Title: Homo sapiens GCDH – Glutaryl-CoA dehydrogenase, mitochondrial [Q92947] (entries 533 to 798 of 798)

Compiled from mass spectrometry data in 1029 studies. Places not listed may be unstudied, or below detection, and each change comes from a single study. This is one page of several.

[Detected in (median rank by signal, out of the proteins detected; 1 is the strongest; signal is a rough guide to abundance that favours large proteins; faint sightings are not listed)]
  embryoid bodies: rank 3400 of 7200 (1 study)
  HT-1080 cells: rank 3300 of 6600 (4 studies, 2700 to 3700)
  premotor cortex: rank 2400 of 3700 (1 study)
  A549-ACE2 cells: rank 3100 of 5700 (2 studies, 2700 to 3400)
  A549 cells: rank 3400 of 7100 (18 studies, middle half 3000 to 4100)
  monocyte-derived mature dendritic cells (Homo sapiens with Human alphaherpesvirus 2): rank 2500 of 3900 (1 study)
  MCF7 and T47D cells: rank 3500 of 7400 (1 study)
  monocyte-derived mature dendritic cells (Homo sapiens with Human alphaherpesvirus 1): rank 2500 of 3900 (1 study)
  GAMG cells: rank 3400 of 7000 (2 studies, 2200 to 4600)
  mature monocyte-derived dendritic cells (Homo sapiens with human herpesvirus 1): rank 2500 of 3800 (1 study)
  Burkitt lymphoma tumor: rank 2900 of 4900 (1 study)
  hippocampal graft (Homo sapiens with Mus musculus): rank 3600 of 7600 (1 study)
  hTERT RPE-1 cells: rank 3600 of 7800 (2 studies, 3200 to 4100)
  dermal lymphatic endothelial cells: rank 2800 of 4600 (1 study)
  UM-UC-3 cells: rank 3000 of 5200 (1 study)
  iPSC-derived neuronal cells: rank 3600 of 7600 (1 study)
  lentoid bodies: rank 3900 of 8700 (1 study)
  intestinal organoid monolayers (Homo sapiens with microbial community): rank 3300 of 6300 (1 study)
  LS1034 cells: rank 3700 of 7900 (1 study)
  AC16 cells: rank 3300 of 6500 (2 studies, 3100 to 3500)
  RCC4 cells: rank 3300 of 6300 (1 study)
  NCI-H2030 cells: rank 3100 of 5600 (2 studies, 2900 to 3300)
  HFFF-TERT fibroblasts: rank 3500 of 6900 (2 studies, 3000 to 4000)
  Panc-1 cells: rank 3600 of 7200 (4 studies, 1100 to 3900)
  HLE-B3 cells: rank 2900 of 4600 (1 study)
  organotypic epidermis: rank 3400 of 6700 (1 study)
  MRC-5 cells: rank 3200 of 5900 (1 study)
  A549-ACE2 cells (Homo sapiens with Severe acute respiratory syndrome coronavirus 2): rank 3200 of 5700 (2 studies, 2700 to 3600)
  THP-1 macrophages (Homo sapiens with Vaccinia virus): rank 3600 of 7200 (1 study)
  fibroblasts (Homo sapiens with Murine respirovirus): rank 3600 of 7300 (1 study)
  KM12C cells: rank 3500 of 6800 (1 study)
  testis: rank 3200 of 5700 (1 study)
  MRC-5 cells (Homo sapiens with Simian adenovirus Y25 with Severe acute respiratory syndrome coronavirus 2): rank 3300 of 5900 (1 study)
  HFFF2 cells (Homo sapiens with Human betaherpesvirus 5): rank 3500 of 6800 (1 study)
  Ewing sarcoma cells: rank 3700 of 7300 (1 study)
  HFFF-TERT fibroblasts (Homo sapiens with Vaccinia virus): rank 3600 of 6900 (2 studies, 3200 to 4000)
  HPAC cells: rank 3400 of 6100 (1 study)
  dermal microvascular endothelial cells: rank 3600 of 6700 (2 studies, 2900 to 4300)
  OVCAR-8 cells: rank 3600 of 6600 (1 study)
  fibroblasts (Homo sapiens with Human betaherpesvirus 5): rank 3700 of 6900 (1 study)
  urothelial cells (Homo sapiens with BK polyomavirus): rank 3900 of 7500 (1 study)
  lung microvascular endothelial cells: rank 3000 of 4600 (1 study)
  iPSC-derived cortical neurons: rank 3300 of 5500 (2 studies, 2700 to 3900)
  HFF-1 cells (Homo sapiens with Human betaherpesvirus 5): rank 3200 of 5100 (1 study)
  HaCaT cells (Homo sapiens with Human alphaherpesvirus 1): rank 3400 of 5800 (1 study)
  stem cell-derived cerebral organoids: rank 3400 of 5600 (1 study)
  cholangiocytes: rank 3900 of 7500 (1 study)
  HMC3 cells: rank 4100 of 8100 (2 studies, 3600 to 4500)
  pericytes: rank 3600 of 6500 (1 study)
  brain microvascular endothelial cells: rank 3300 of 5300 (3 studies, 3100 to 4100)
  A375R cells: rank 3400 of 5600 (1 study)
  urothelial cells: rank 3900 of 7500 (1 study)
  MelJuSo cells: rank 3700 of 6700 (1 study)
  MAST109 cells: rank 4300 of 8700 (1 study)
  head and neck squamous cell carcinoma tumor: rank 4400 of 9200 (1 study)
  mesenchymal stem cells: rank 3800 of 6900 (2 studies, 3200 to 4500)
  HFFF2 cells: rank 3800 of 6700 (1 study)
  aortic smooth muscle cells: rank 3400 of 5300 (1 study)
  HEL cells: rank 3500 of 5500 (1 study)
  synovial fibroblasts: rank 3600 of 6000 (1 study)
  KCNR cells: rank 4400 of 8700 (1 study)
  KM12 cells: rank 3500 of 5500 (2 studies, 2300 to 4600)
  KM12SM cells: rank 3800 of 6700 (1 study)
  oral squamous cell carcinoma: rank 3200 of 4600 (1 study)
  stem cell-derived islets: rank 3200 of 4700 (1 study)
  HFFF-TERT fibroblasts (Homo sapiens with human cytomegalovirus): rank 3700 of 5800 (1 study)
  Mast97 cells: rank 4500 of 8700 (1 study)
  pericytes (Homo sapiens with Human immunodeficiency virus 1 with Severe acute respiratory syndrome coronavirus 2): rank 3900 of 6500 (1 study)
  iPSC-derived myoblasts: rank 3700 of 5700 (1 study)
  HFFF-TERT fibroblasts (Homo sapiens with Human betaherpesvirus 5): rank 4100 of 7000 (2 studies, 3900 to 4200)
  hESC-derived organoids: rank 4200 of 7200 (1 study)
  pericytes (Homo sapiens with Severe acute respiratory syndrome coronavirus 2): rank 4000 of 6500 (1 study)
  ovarian clear cell carcinoma cells: rank 3900 of 6100 (1 study)
  foreskin fibroblasts: rank 4200 of 7200 (1 study)
  A549-hACE2 cells: rank 4100 of 6700 (1 study)
  cultured breast cell line: rank 4200 of 6900 (1 study)
  SKOV3-IP1 cells: rank 4000 of 6300 (1 study)
  A549-hACE2 cells (Homo sapiens with Severe acute respiratory syndrome coronavirus 2): rank 4200 of 6700 (1 study)
  placenta barrier model: rank 4400 of 7000 (1 study)
  MEL202 R625G-DEG cells: rank 4700 of 7900 (1 study)
  A549 cells (Homo sapiens with Influenza A virus): rank 4900 of 8800 (2 studies, 4300 to 5500)
  microglia: rank 4600 of 7200 (1 study)
  BJ-5ta cells: rank 4300 of 6400 (1 study)
  liver sinusoidal endothelial cells: rank 4600 of 6800 (1 study)
  K029A cells: rank 4600 of 6600 (1 study)
  Flp-In T-REx 293 cells: rank 5100 of 8300 (1 study)
  LM2 cells: rank 4900 of 7400 (1 study)

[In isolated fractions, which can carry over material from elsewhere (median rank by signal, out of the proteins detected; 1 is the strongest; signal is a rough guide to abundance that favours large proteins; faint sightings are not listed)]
  K562 cells, mitochondria: rank 97 of 3100 (1 study)
  OMM2.5 cells, extracellular vesicles: rank 89 of 1600 (1 study)
  liver, mitochondria: rank 93 of 480 (1 study)
  K562 cells, mitochondria soluble fraction: rank 220 of 2200 (1 study)
  myeloma plasma cells, cell surface: rank 240 of 2000 (1 study)
  HEK293T cells, mitochondria: rank 370 of 2800 (3 studies, 230 to 580)
  liver, low-speed pellet: rank 490 of 3600 (1 study)
  SH-SY5Y cells, mitochondria: rank 450 of 3000 (1 study)
  RS4;11 cells, cell surface: rank 430 of 2600 (1 study)
  PC-3 cells, membranes: rank 670 of 4600 (1 study)
  EBV B lymphoblastoid cells, cell surface: rank 580 of 2700 (1 study)
  kidney tubulointerstitium, extracellular matrix-enriched fraction: rank 440 of 1500 (1 study)
  liver, RIPA-soluble fraction: rank 560 of 2200 (1 study)
  HEK293F cells, microsomes: rank 740 of 3500 (1 study)
  HEK293 cells, mitochondria: rank 820 of 3100 (6 studies, 400 to 1500)
  AMO-1 cells, cell surface: rank 840 of 3300 (1 study)
  angular gyrus, sarkosyl-insoluble fraction: rank 1300 of 7500 (1 study)
  U2OS cells, mitochondrial membranes: rank 970 of 3600 (1 study)
  angular gyrus, Sarkosyl-soluble fraction: rank 1100 of 4000 (1 study)
  kidney organoids, cellular fraction: rank 1100 of 4100 (1 study)
  HEK293F cells, cytoplasm: rank 1300 of 5700 (1 study)
  engineered vascular tissue, ECM-enriched extract (guanidine): rank 1600 of 7800 (1 study)
  retinal pigment epithelium, mitochondria-enriched fraction: rank 1100 of 4100 (1 study)
  MDA-MB-231 cells, cytosol: rank 1200 of 4200 (1 study)
  glioblastoma cells, mitochondria-associated membranes: rank 1800 of 7500 (1 study)
  IMR-90 cells, soluble fraction: rank 1900 of 7100 (1 study)
  engineered vascular tissue, soluble extract: rank 2100 of 8100 (1 study)

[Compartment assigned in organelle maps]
  mitochondrion: U2OS cells, Flp-In 293 cells, MRC-5 cells, fibroblasts, liver, HEK293 cells, SGBS adipocytes, THP-1 cells, iNeurons, iPSC-CMs, CFBE41o- cells, A549 cells

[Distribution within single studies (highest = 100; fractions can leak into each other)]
  HCC2157 cells 100, MDA-MB-453 cells 78, MDA-MB-468 cells 76, HCC1937 cells 69, down to SUM185PE cells 43
  hepatocytes 100, Kupffer cells 10, hepatic stellate cells 1, liver sinusoidal endothelial cells 1
  RS4;11 cells cell surface 100, EBV B lymphoblastoid cells cell surface 85, BEL-1 cells cell surface 25, KOPN-8 cells cell surface 22, down to BV-173 cells cell surface 7
  ME-1 cells 100, HL-60 cells 83, Kasumi-1 cells 77, SET-2 cells 72, down to OCI-AML2 cells 27
  KYSE-270 cells 100, TT cells 56, COR-L24 cells 44, SU.86.86 cells 35
  fractions of trophectoderm stem cells: nanovesicles 100, whole 37
  HEK293T cells 100, U2OS cells 54, HCT116 cells 54, RPE1 cells 53
  HepG2 cells 100, Hep3B cells 94, Huh7 cells 76, SNU-182 cells 70, down to HLE cells 28
  NCI-H1975 cells 100, Jurkat cells 38, K562 cells 33, BLM cells 30, down to NCI-H2030 cells 15
  AsPC-1 cells 100, Panc 10.05 cells 74, SW1990 cells 70, MIA PaCa-2 cells 61, down to PANC-1 cells 13
  LNCaP cells 100, K562 cells 47, RKO cells 42, MCF7 cells 34, down to A549 cells 5
  HepG2 cells 100, Hep3B cells 94, Huh7 cells 75, SNU-182 cells 70, down to HLE cells 28
  GIN31 cells 100, astrocytes 88, GIN8 cells 53, GIN28 cells 46
  OVSAHO cells 100, KURAMOCHI cells 78, CaOV3 cells 55, IGROV1 cells 53, down to JHOC-5 cells 24
  fractions of neural stem cells: cytosol 100, whole 90, nucleus 33
  MCF10A cells 100, BT-549 cells 53, MDA-MB-231 cells 24
  fractions of MDA-MB-231 cells: motile vesicles 100, blebbisomes 43, small extracellular vesicles 9, large extracellular vesicles 7

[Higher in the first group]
  human A549-ACE2 cells; DZNep vs vehicle, mock-infected: quantified only in mock DZNep (n=4)
  sorted CD14++CD16- classical blood monocytes of adults; ARDS vs healthy control: 4.1x (n=4)
  human bone marrow-derived mesenchymal stromal cells expanded in culture; adipogenic differentiation (14 days) vs undifferentiated: 2.1x (n=5)
  human pluripotent stem cell-derived cardiac organoids (DM-matured) with corrected DSP gene; INCB054329 vs vehicle in DSP-corrected organoids: 1.6x (n=4)
  primary chronic lymphocytic leukemia B cells from peripheral blood of patients, cultured ex vivo; 96 h after BCR stimulation vs before stimulation: 1.9x (n=6)
  conditioned basal media from primary human coronary artery smooth muscle cells; L37AY40A mutant anastellin (30 µM, 24 h) vs untreated: quantified only in mutant anastellin (n=3)
  human neocortex-derived neuroepithelial stem cell cultures; 30 days of differentiation vs undifferentiated stem cells: 2.2x (n=3)
  human neocortex-derived neuroepithelial stem cell cultures; 60 days of differentiation vs undifferentiated stem cells: 3x (n=3)
  human neocortex-derived neuroepithelial stem cell cultures; 90 days of differentiation vs undifferentiated stem cells: 4.7x (n=3)
  human neocortex-derived neuroepithelial stem cell cultures; 120 days of differentiation vs undifferentiated stem cells: 3x (n=2)
  adipocytes differentiated in culture from stromal vascular fraction cells of human subcutaneous adipose tissue; rosiglitazone vs solvent control: 6.1x (n=7)
  laser-microdissected epithelial cells from human fallopian tube lesions and high-grade serous carcinoma; STIL vs FOXJ1-negative epithelium: 1.6x (n=8)
  laser-microdissected epithelial cells from human fallopian tube lesions and high-grade serous carcinoma; invasive carcinoma vs FOXJ1-negative epithelium: 2.3x (n=6)
  human HAP1 cells; NAA35 knockout vs wild type: 3.5x (n=4)
  human hematopoietic stem cells cultured ex vivo; day 11 vs day 7 of culture: 9.6x (n=4)
  human induced pluripotent stem cells undergoing hepatogenic differentiation; day 20 of HC3X differentiation vs day 0 undifferentiated: 2.1x (n=4)
  human HMC3 microglial cells; narciclasine (24 h) vs DMSO: 1.5x (n=3)
  human HMC3 microglial cells; Torin2 (24 h) vs DMSO: 1.8x (n=3)
  NP-40-insoluble fraction of human IMR90 lung fibroblasts; replicative senescent vs proliferative: 1.8x (n=4)
  NP-40-insoluble fraction of human IMR90 lung fibroblasts; replicative senescent vs proliferative, both ATP-supplemented: 1.7x (n=4)
  human induced pluripotent stem cells 201B7 vs human dermal fibroblasts HDF1388 in culture; iPSC 201B7 vs parental dermal fibroblasts: 3.1x (n=3)
  human NGN3-inducible iPSC-derived neurons (NGN3m line) differentiated in culture; day 5 vs day 3 of doxycycline-induced NGN3 differentiation: 1.6x (n=3)
  human Ff-I01 iPSCs differentiated into hepatocyte-like cells in 2D culture; day 13 of differentiation vs day 0 iPSCs: 2x (n=3)
  human Ff-I01 iPSCs differentiated into hepatocyte-like cells in 2D culture; day 17 of differentiation vs day 0 iPSCs: 3.5x (n=2)
  human Ff-I01 iPSCs differentiated into hepatocyte-like cells in 2D culture; day 21 of differentiation vs day 0 iPSCs: 2x (n=3)
  immortalized human KM155C25 skeletal muscle satellite cells; differentiation day 2 (48 h) vs proliferating myoblasts (day -1): 1.5x (n=3)
  immortalized human KM155C25 skeletal muscle satellite cells; differentiation day 3 (72 h) vs proliferating myoblasts (day -1): 1.6x (n=3)
  immortalized human KM155C25 skeletal muscle satellite cells; differentiation day 4 (96 h) vs proliferating myoblasts (day -1): 1.6x (n=3)
  fresh-frozen tumour tissue from patients with liver or bile duct cancers; hepatocellular carcinoma vs intrahepatic cholangiocarcinoma on normal liver: 5.1x (n=6)
  human LNCaP prostate cancer cells vs human RWPE-1 benign prostate epithelial cells; LNCaP prostate cancer cells vs benign RWPE-1 cells, both in MEM: 2.2x (n=3)
  human LNCaP cells; compound T (48 h) vs DMSO: 1.6x (n=3)
  human PaTu-8988T pancreatic cancer cells; 5 uM brequinar (24 h) vs DMSO: 1.5x (n=3)
  human ReNcell neural stem cells differentiated into neurons; day 8 vs day 0 of neuronal induction, 2D culture: 1.8x (n=2)
  human ReNcell neural stem cells differentiated into neurons; day 18 vs day 0 of neuronal induction, 2D culture: 1.9x (n=2)
  human ReNcell neural stem cells differentiated into neurons; day 3 vs day 0 of neuronal induction, 3D culture: 1.5x (n=2)
  human ReNcell neural stem cells differentiated into neurons; day 8 vs day 0 of neuronal induction, 3D culture: 1.9x (n=2)
  human ReNcell neural stem cells differentiated into neurons; day 18 vs day 0 of neuronal induction, 3D culture: 2.2x (n=2)
  human SH-SY5Y neuroblastoma cells; differentiation for 10 days vs undifferentiated, wild type: 1.6x (n=3)
  vastus lateralis skeletal muscle of adult women; long-term endurance training vs untrained, in women: 1.4x (n=8)
  human SUM159 breast cancer cells; MZ1-resistant vs parental: 2.3x (n=4)
  undifferentiated human THP-1 monocytic cells; 20 nm ammonium gold nanoparticles (15 µg/mL, 24 h) vs untreated: 1.6x (n=3)
  PMA-differentiated human THP-1 macrophages; MVA infection (12 h) vs mock-infected (12 h): 1.6x (n=2)
  PMA-differentiated human THP-1 macrophages; MVA infection with cytosine arabinoside (12 h) vs mock-infected (12 h): 1.5x (n=2)
  human WERI-RB1 retinoblastoma cells; etoposide-resistant WERI-ETOR vs parental WERI-RB1: 1.8x (n=5)

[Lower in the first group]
  human A375 melanoma cells; riboflavin-deficient vs 1 µM riboflavin medium, 96 h: 1.6x (n=5)
  human A375 melanoma cells; riboflavin-deficient vs 1 µM riboflavin medium, 144 h: 1.5x (n=5)
  human A375 melanoma cells; CR-1-31-B (10 nM, 36 h) vs DMSO: 1.5x (n=4)
  primary B cells isolated from human peripheral blood and cultured; EBV infection (7 days) vs uninfected: 1.6x (n=3)
  primary B cells isolated from human peripheral blood and cultured; EBV infection (14 days) vs uninfected: 1.5x (n=3)
  human BT-549 breast cancer cells vs human MCF-10A breast epithelial cells; BT-549 triple-negative breast cancer cells vs non-tumorigenic MCF-10A cells: 1.9x (n=9)
  engineered cardiac microtissues from human embryonic stem cell-derived cardiomyocytes and fibroblasts; hESC-macrophage engraftment vs no macrophages, day 3: 1.6x (n=7)
  engineered cardiac microtissues from human embryonic stem cell-derived cardiomyocytes and fibroblasts; hESC-macrophage engraftment vs no macrophages, day 14: 2.2x (n=9)
  human cerebral organoids derived from stem cells; day 25 vs day 0 of differentiation: 1.3x (n=4)
  human cerebral organoids derived from stem cells; day 43 vs day 0 of differentiation: 1.5x (n=4)
  human cerebral organoids derived from stem cells; day 70 vs day 0 of differentiation: 1.8x (n=4)
  human cerebral organoids derived from stem cells; day 120 vs day 0 of differentiation: 1.6x (n=4)
  colorectal carcinoma tissue vs colorectal adenoma tissue; colorectal cancer vs adenoma: 1.5x (n=30)
  microdissected parenchymal regions of pancreas from pancreatic ductal adenocarcinoma patients; neoplastic parenchyma vs histologically healthy acinar parenchyma: 2.3x (n=9)
  CD34-positive hematopoietic stem cells from mobilized peripheral blood of healthy donors, expanded in vitro; 14 days on 3D PDMS scaffolds vs day 0: 1.7x (n=4)
  hepatic progenitor cells (day 9 of differentiation) derived from human embryonic stem cells; HNF4A DNA-binding domain deletion vs wild type, at day 9: 1.8x (n=4)
  immature hepatocytes (day 16 of differentiation) derived from human embryonic stem cells; HNF4A DNA-binding domain deletion vs wild type, at day 16: 1.7x (n=4)
  human HT-1080 fibrosarcoma cells; elesclomol with CuCl2 vs vehicle (DMSO): 1.3x (n=3)
  human hiPSC-derived Ngn2-induced neurons vs human hiPSCs; Ngn2-induced neurons (18 days) vs hiPSCs: 4x (n=2)
  human iPSC-derived endothelial cells vs human induced pluripotent stem cells; iPSC-derived endothelial cells (day 21) vs undifferentiated iPSCs: 2.2x (n=3)
  human induced pluripotent stem cells differentiated into keratinocytes in culture; passage 0 vs day 17 of differentiation: 1.7x (n=5)
  human KOLF2.1J iPSCs differentiated into neurons in culture; day 28 of neuronal differentiation vs undifferentiated iPSCs: 2.6x (n=5)
  human Ff-I01 iPSCs differentiated into hepatocyte-like cells in 2D culture; day 4 of differentiation vs day 0 iPSCs: 1.6x (n=2)
  lysosomes isolated by Lyso-IP from human K562 CRISPRi cells (total lysosomal extract); MYLIP knockdown vs non-targeting control: 1.4x (n=3)
  adjacent non-tumour kidney tissue from patients with chromophobe renal cell carcinoma; chromophobe renal cell carcinoma tumour vs adjacent healthy kidney tissue: 1.9x (n=10)
  liver tissue from patients with hepatocellular carcinoma; hepatocellular carcinoma tumor vs adjacent non-tumor tissue: 5.7x (n=124)
  liver tissue of hepatocellular carcinoma patients; hepatocellular carcinoma tumor vs matched adjacent non-tumor tissue: 7.2x (n=8)
  formalin-fixed paraffin-embedded liver tissue from patients with hepatocellular carcinoma; lymphocyte-rich hepatocellular carcinoma vs adjacent normal tissue: 2.1x (n=13)
  immune cell-depleted cell pellets (tumor, hepatocyte and stromal cells) from liver tissue of patients with hepatocellular carcinoma; hepatocellular carcinoma tumor vs adjacent non-tumorous liver: 1.9x (n=29)
  RIPA-soluble protein fraction of human liver tissue; severe alcohol-related hepatitis vs healthy liver: 4x (n=11)
  RIPA-soluble protein fraction of human liver tissue; severe alcohol-related hepatitis vs alcohol-related cirrhosis: 2.2x (n=12)
  human LM3 hepatocellular carcinoma cells; MALAT1 knockdown vs negative control: 1.8x (n=3)
  cytosolic fraction of human MB135 myoblasts with inducible PABPN1 Ala16; doxycycline-induced expanded PABPN1 (Ala16) vs vehicle: 1.5x (n=3)
  human MDA-MB-231 triple-negative breast cancer cells; TR-57 (150 nM, 48 h) vs DMSO vehicle: 3.7x (n=11)
  human MDA-MB-231 breast cancer cells vs human MCF-10A breast epithelial cells; MDA-MB-231 triple-negative breast cancer cells vs non-tumorigenic MCF-10A cells: 4.1x (n=9)
  mitochondria isolated from human MOLM-13 Cas9-expressing leukemia cells; COX4I1 sgRNA vs control sgRNA: 1.4x (n=3)
  formalin-fixed paraffin-embedded pancreas tissue from people; pancreatoblastoma vs normal: 2x (n=9)
  formalin-fixed paraffin-embedded pancreas tissue from people; pancreatic ductal adenocarcinoma vs normal: 3.2x (n=9)
  in vitro differentiated human SGBS adipocytes; 10 µM TBBPA vs DMSO (8 days): 1.5x (n=4)
  culture supernatant of human THP-1 cells; TNF plus cycloheximide (24 h) vs before treatment: 4.1x (n=4)

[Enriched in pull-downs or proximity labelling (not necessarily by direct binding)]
  anti-FLAG pull-downs from human 293GP cells; FLAG-RSK3 pull-down vs empty FLAG vector pull-down: quantified only in FLAG-RSK3 (n=3)
  anti-FLAG pull-downs from human BT-12 atypical teratoid rhabdoid tumor cells; 3xFLAG-AMBRA1 pull-down vs 3xFLAG alone: 2x (n=5)
  anti-FLAG pull-downs from human CHLA-266 atypical teratoid rhabdoid tumor cells; 3xFLAG-AMBRA1 pull-down vs 3xFLAG alone, both with pevonedistat: 2x (n=5)
  anti-FLAG pull-downs from human cells expressing FLAG-tagged constructs; RP11-433J24.5 microprotein pull-down vs FLAG control: quantified only in RP11-433J24.5 bait (n=3)
  anti-CK1α immunoprecipitates from human cultured cells; wild-type (2 h) CK1α pull-down vs CK1α knockout: 2.1x (n=4)
  GFP-Trap pull-downs from doxycycline-induced human Flp-In T-REx 293 cells; GFP-FIP200 pull-down vs GFP alone, EBSS starvation for 2 h: 3.5x (n=3)
  anti-FLAG pull-downs from human Flp-In T-REx HEK293 cells inducibly expressing V5-FLAG-tagged GCase or empty vector; wild-type GCase pull-down vs empty vector control: 4.5x (n=2)
  anti-FLAG pull-downs from human Flp-In T-REx HEK293 cells inducibly expressing V5-FLAG-tagged GCase or empty vector; E326K GCase pull-down vs empty vector control: 4.8x (n=2)
  anti-FLAG pull-downs from human Flp-In T-REx HEK293 cells inducibly expressing V5-FLAG-tagged GCase or empty vector; L444P GCase pull-down vs empty vector control: 4.4x (n=2)
  streptavidin pull-downs of biotin-labelled proteins from human HEK293 cells expressing mitochondrial matrix-targeted APEX2; MTS-APEX2 labelling pull-down vs negative control: 25x (n=3)
  anti-FLAG pull-downs from human HEK293 cells; wild-type PKA C alpha pull-down vs negative control: quantified only in PKA Ca WT (n=2)
  anti-FLAG pull-downs from human HEK293 cells; PKA C alpha W197R pull-down vs negative control: quantified only in PKA Ca W197R (n=2)
  antibody-guided proximity-labeling pull-downs from human HEK293T cells; anti-SSBP1 antibody vs control IgG: 23x (n=3)
  antibody-guided proximity-labeling pull-downs from human HEK293T cells; anti-TOMM20 antibody vs control IgG: 15x (n=3)
  Halo-tag affinity purifications from transiently transfected human 293T cells; Halo-SAP25 del110-119 pull-down vs Halo alone: quantified only in SAP25 del110-119 (n=3)
  Halo-tag affinity purifications from transiently transfected human 293T cells; Halo-SAP25 del21-40 pull-down vs Halo alone: quantified only in SAP25 del21-40 (n=3)
  Halo-tag affinity purifications from transiently transfected human 293T cells; Halo-SAP25 LL149-150AA pull-down vs Halo alone: quantified only in SAP25 LL149-150AA (n=3)
  Strep-Tactin pull-downs from human HEK293T cell lysate; ubiquitin pull-down vs empty beads: 6.4x (n=3)
  human 293T cells; organic solvent extraction of cross-linked nucleic acid-protein complexes vs total cell lysate: 3.9x (n=3)
  Af1521 macrodomain pull-downs from human HEK293T cells expressing YFP-PARP14 vs empty control-bead pull-downs from human HEK293T cells expressing YFP-PARP14; Af1521 beads vs empty beads, with wild-type PARP14 expressed: 2.9x (n=5, technical repeats)
  Af1521 macrodomain pull-downs from human HEK293T cells expressing YFP-PARP14 vs empty control-bead pull-downs from human HEK293T cells expressing YFP-PARP14; Af1521 beads vs empty beads, with macrodomain 1 mutant PARP14 expressed: 2.8x (n=5, technical repeats)
  anti-EGFP pull-downs from human HEK293T cells; EGFP-SEPT6 with RID-CA pull-down vs empty vector control: quantified only in SEPT6 + RID-CA (n=3)
  anti-EGFP pull-downs from human HEK293T cells; EGFP-SEPT6 with RID-WT pull-down vs empty vector control: quantified only in SEPT6 + RID-WT (n=3)
  anti-Flag pull-downs from human HEK293T cells; Flag-p62 pull-down vs empty vector pull-down: quantified only in Flag-p62 (n=3)
  anti-FLAG pull-downs from human Huh7 cells; ATG7(2) pull-down vs empty vector pull-down: 4.3x (n=3)
  anti-FLAG pull-downs from human MDA-MB-231 cells; Flag-UBL3 pull-down vs Flag empty vector: quantified only in Flag-UBL3 (n=3)
  anti-HA pull-downs from human SH-SY5Y cells stably expressing HA-FLAG-tagged proteins; HA-FLAG-CCNF pull-down vs HA-FLAG-TBC1D7 pull-down: 8.7x (n=3)
  anti-GFP pull-downs from human U2OS cells; GFP-VPS4a pull-down vs GFP control pull-down: quantified only in VPS4a bait (n=3)

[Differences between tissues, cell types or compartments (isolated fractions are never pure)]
  Homo sapiens; primary adipocytes vs stromal vascular fraction: 1.6x higher (n=7)
  extracellular vesicles isolated by density gradient from postmortem brain tissue of individuals with Alzheimer's disease; density fraction 4 (endo-lysosomal-enriched EVs) vs fraction 1 (plasma membrane-enriched EVs): 1.8x lower (n=8)
  Homo sapiens CD4+ T cells; membrane/organelle fraction vs cytosol, resting cells: 4.8x higher (n=3)
  laser-capture microdissected formalin-fixed lung tissue from humans; fibroblastic foci vs IPF alveoli: 1.6x higher (n=12)
  Homo sapiens; fibroblasts vs iPSCs: 1.4x lower (n=3)
  Homo sapiens HEK293F cells; nuclear fraction vs cytoplasmic fraction: quantified only in cytoplasm input (n=4)
  human HEK293T cells expressing cleavable epitope-tagged SEC61b; microsomes vs cell lysate: 2.6x lower (n=3)
  Homo sapiens; hepatic stellate cells vs hepatocytes: 63x lower (n=3)
  Homo sapiens; HepG2 cells vs PH5CH hepatocytes: 2.2x higher (n=3)
  Homo sapiens; HLE cells vs PH5CH hepatocytes: 1.6x lower (n=3)
  Homo sapiens; HT-29 cells vs iPSCs: 1.5x lower (n=3)
  Homo sapiens; hiPS cells vs HEK293 cells, both carrying inducible KRAB-dCas9: 4x higher (n=3)
  Homo sapiens; KURAMOCHI vs NIHOVCAR3 cells: 2.1x higher (n=6)
  Homo sapiens; liver sinusoidal endothelial cells vs hepatocytes: 150x lower (n=3)
  extracellular vesicles from human MDA-MB-231 breast cancer cells; MoVes vs small EVs: 11x higher (n=3)
  human neural stem cells; nucleus vs whole cell input: 2.7x lower (n=4)
  human neural stem cells; nucleus vs cytosol: 3x lower (n=4)
  Homo sapiens; SCC-25 cells vs HSC-6 cells: 3.2x higher (n=3)
  Homo sapiens; subacromial bursa vs supraspinatus tendon: 1.8x higher (n=7)
  Homo sapiens trophectoderm stem cells; extruded nanovesicles vs whole cell lysate: 2.3x higher (n=5)
  Homo sapiens; whole adipose tissue vs stromal vascular fraction: 1.5x higher (n=7)

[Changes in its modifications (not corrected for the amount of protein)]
  K371 acetylation (Q92947): human JJN3 multiple myeloma cells; KANSL2 knockout vs wild type: 1.3x lower (n=4)